## CD630_17180 Hydantoinase in Clostridioides difficile [X1W3M5]

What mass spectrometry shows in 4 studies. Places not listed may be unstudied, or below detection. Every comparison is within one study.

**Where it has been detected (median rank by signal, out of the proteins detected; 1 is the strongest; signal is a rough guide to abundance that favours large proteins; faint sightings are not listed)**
• cultured cells (Clostridioides difficile with Agathobacter rectalis) — no. 650 of 1700 (1 study)
• cultured cells — no. 630 of 1600 (3 studies, 490 to 1100)

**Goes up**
• co-culture with Agathobacter rectalis vs mono-culture — Clostridioides difficile 630 grown anaerobically in mGAM medium — 2.3x (n=4)

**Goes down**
• spores vs vegetative cells — spores of Clostridioides difficile 630 vs vegetative cells of Clostridioides difficile 630 grown in culture — 16x (n=3)